## Akkermansia muciniphila Amuc_1264 (Polyprenyl synthetase)

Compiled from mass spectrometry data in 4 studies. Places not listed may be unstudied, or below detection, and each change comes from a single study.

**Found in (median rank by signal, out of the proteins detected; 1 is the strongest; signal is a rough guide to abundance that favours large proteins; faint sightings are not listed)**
  cultured cells; no. 240 of 950 (2 studies, 200 to 280)
  feces (Mus musculus with Bacteroides caecimuris with Akkermansia muciniphila); no. 1300 of 3900 (1 study)

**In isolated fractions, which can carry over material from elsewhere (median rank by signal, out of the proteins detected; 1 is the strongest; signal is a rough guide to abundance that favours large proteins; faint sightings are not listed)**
  cultured cells, EV-free supernatant; no. 73 of 1000 (1 study)
  cultured cells, extracellular vesicles; no. 98 of 1200 (1 study)

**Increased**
  feces of gnotobiotic mice colonized with Bacteroides caecimuris | added Akkermansia muciniphila vs Bacteroides caecimuris alone, in control mice | quantified only in wild type, +Akkermansia (n=6)

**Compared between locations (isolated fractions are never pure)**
  secreted fractions of Akkermansia muciniphila culture medium | extracellular vesicles vs EV-free supernatant | 2.3× lower (n=3)